## Caenorhabditis elegans CELE_F09B9.4 (Uncharacterized protein)

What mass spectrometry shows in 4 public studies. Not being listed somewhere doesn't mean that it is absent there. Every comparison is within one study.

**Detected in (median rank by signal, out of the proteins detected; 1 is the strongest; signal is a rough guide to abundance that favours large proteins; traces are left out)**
- whole body: #2000 of 5100 (3 studies, 1700 to 2800)

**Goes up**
- UV-B (60 mJ/cm2, 6 h) vs mock treatment — whole L1 larvae of Caenorhabditis elegans (wild type N2) — 1.7-fold (n=5)
- UV-B (60 mJ/cm2, 6 h) vs mock treatment — whole L1 larvae of Caenorhabditis elegans lin-52(n771) mutants — 1.6-fold (n=5)
- day 5 vs day 1 of adulthood, wild type — whole adult C. elegans worms — 4.2-fold (n=4)
- day 15 vs day 1 of adulthood, wild type — whole adult C. elegans worms — 2.5-fold (n=4)
- daf-2(e1370) vs wild type, both at day 15 of adulthood — whole adult C. elegans worms — 1.8-fold (n=4)